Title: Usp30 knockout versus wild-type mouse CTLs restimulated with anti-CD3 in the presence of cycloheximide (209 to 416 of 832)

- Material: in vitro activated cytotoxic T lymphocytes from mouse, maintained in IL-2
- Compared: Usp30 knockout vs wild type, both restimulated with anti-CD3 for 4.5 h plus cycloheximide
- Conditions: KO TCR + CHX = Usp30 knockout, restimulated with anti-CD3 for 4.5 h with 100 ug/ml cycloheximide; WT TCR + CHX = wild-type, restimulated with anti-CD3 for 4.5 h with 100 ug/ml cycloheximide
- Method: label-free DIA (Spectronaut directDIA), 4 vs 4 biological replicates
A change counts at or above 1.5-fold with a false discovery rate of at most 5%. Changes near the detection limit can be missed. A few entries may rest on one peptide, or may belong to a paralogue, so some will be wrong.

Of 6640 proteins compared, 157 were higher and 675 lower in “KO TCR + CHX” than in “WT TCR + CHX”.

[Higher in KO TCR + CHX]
- Tmem167b  1.7×
- Cd69  1.7×
- Aarsd1  1.7×
- Adat2  1.7×
- Ddx55  1.7×
- Ahcyl1  1.7×
- Aatf  1.6×
- Ccdc43  1.6×
- Abcb1a  1.6×
- Rnf121  1.6×
- Tbrg1  1.6×
- Dgat1  1.6×
- Rnf213  1.6×
- Sphk2  1.6×
- Tbx21  1.6×
- Mvb12a  1.6×
- Taf1b  1.6×
- Bcat1  1.6×
- Kifap3  1.6×
- Tex2  1.6×
- Cdk5rap2  1.6×
- Slc39a11  1.6×
- Rchy1  1.6×
- Adgre5  1.6×
- Ciz1  1.6×
- Aars1  1.6×
- Wars1  1.6×
- Srpk1  1.6×
- Rrp15  1.6×
- Bin2  1.6×
- Ifrd2  1.6×
- Dok1  1.6×
- Uxt  1.6×
- Ptdss2  1.6×
- Znhit6  1.6×
- Serpinb9  1.6×
- Psph  1.6×
- Tatdn1  1.5×
- Mettl6  1.5×
- Lef1  1.5×
- Ngdn  1.5×
- Cyb5r1  1.5×
- Fgd3  1.5×
- Grsf1  1.5×
- Rnf5  1.5×
- Q9D2X8 (Uncharacterized protein C8orf76 homolog)  1.5×
- Dennd4a  1.5×
- Uprt  1.5×
- Pacc1  1.5×
- Ttc39b  1.5×
- Mgmt  1.5×
- Aen  1.5×
- Atg16l2  1.5×
- Mast3  1.5×
- Maco1  1.5×

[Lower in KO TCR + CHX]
- Mrpl27  6.5×
- Atp5mj  6.5×
- Ak2  6.5×
- Mrpl2  6.4×
- Mrpl17  6.3×
- Atp5mk  6.3×
- Tomm20  6.3×
- Fundc2  6.3×
- Mrpl37  6.3×
- Letmd1  6.2×
- Atp5me  6.2×
- Fam162a  6.2×
- Abhd10  6.2×
- Mrps10  6.2×
- Cox5b  6.2×
- Ndufs7  6.1×
- Mrpl46  6.1×
- Pycr2  6.1×
- Atp5if1  6.1×
- Ndufa5  6.1×
- Pusl1  6.1×
- Slc25a4  6×
- Mtco1  6×
- Mrps24  5.9×
- Mtco2  5.9×
- Slc25a22  5.9×
- Mrps6  5.9×
- Lyrm4  5.9×
- Mrpl28  5.8×
- Me1  5.8×
- Cbr4  5.8×
- Ndufb8  5.7×
- Ndufa11  5.7×
- Mrpl50  5.7×
- Mrps7  5.6×
- Atp5mg  5.6×
- Uqcrb  5.6×
- Ptcd3  5.6×
- Mrpl43  5.6×
- Ndufa10  5.6×
- Pdk1  5.6×
- Ndufb6  5.6×
- Ecsit  5.5×
- Mrpl10  5.5×
- Slc25a1  5.5×
- Mt-Cyb  5.5×
- Mrps30  5.5×
- Gadd45gip1  5.4×
- Atp5mf  5.4×
- Tufm  5.4×
- Timm23  5.4×
- Nfs1  5.4×
- Sco1  5.4×
- Mtarc2  5.4×
- Uqcr10  5.4×
- Mrpl44  5.4×
- Phb2  5.3×
- Suclg1  5.3×
- mt-Nd2  5.3×
- Mrps22  5.3×
- Hint2  5.3×
- Letm1  5.3×
- Ndc80  5.3×
- Tomm40  5.3×
- Ndufb10  5.3×
- Mrpl20  5.2×
- Cyc1  5.2×
- Ppox  5.2×
- Mrpl38  5.2×
- Mrps23  5.2×
- Cycs  5.2×
- Hsd17b8  5.2×
- Ptges2  5.1×
- Sars2  5.1×
- Cox7b  5.1×
- Acad8  5.1×
- Pc  5.1×
- Mrps34  5.1×
- Ak4  5.1×
- Timm50  5.1×
- Afg3l2  5×
- Mrpl4  5×
- Ndufb11  5×
- Ndufa6  5×
- Phb1  5×
- Timm22  5×
- Tomm22  5×
- Cox7a2  5×
- Acad9  5×
- Rhot1  4.9×
- Mrps28  4.9×
- Mrps27  4.9×
- Mrpl12  4.9×
- Aldh1b1  4.9×
- Dap3  4.9×
- Cpox  4.8×
- Qrsl1  4.8×
- Ndufs3  4.8×
- Ndufs8  4.8×
- Uqcrh  4.8×
- Sdhaf2  4.8×
- Coq7  4.8×
- Me2  4.7×
- Poldip2  4.7×
- Atp5f1a  4.7×
- Gfm2  4.7×
- Rmdn1  4.7×
- Mrpl21  4.7×
- Slc25a17  4.6×
- Isca2  4.6×
- Atp5f1c  4.6×
- Slirp  4.6×
- Stoml2  4.6×
- Fdxr  4.6×
- Dars2  4.6×
- Atpaf2  4.6×
- Nme4  4.6×
- Acadl  4.6×
- Clpb  4.6×
- Agk  4.5×
- Acadm  4.5×
- Afg3l1  4.5×
- Kgd4  4.5×
- Pex13  4.5×
- Mrpl24  4.5×
- Fads2  4.5×
- Ndufa4  4.5×
- Tars2  4.4×
- Ndufv2  4.4×
- Mrpl16  4.3×
- Surf1  4.3×
- Gcat  4.3×
- Etfdh  4.3×
- Ssbp1  4.3×
- Nipsnap1  4.3×
- Il2rg  4.3×
- Pgam5  4.2×
- Atp5f1e  4.2×
- Ndufa9  4.2×
- Mrps35  4.2×
- Pdk3  4.2×
- Coa6  4.2×
- Hdhd3  4.2×
- Tefm  4.2×
- Sfxn1  4.2×
- Atp5po  4.2×
- Uqcr11  4.1×
- Uqcrfs1  4.1×
- Mtif2  4.1×
- Macrod1  4.1×
- Dlat  4.1×
- Marchf5  4.1×
- Coq5  4.1×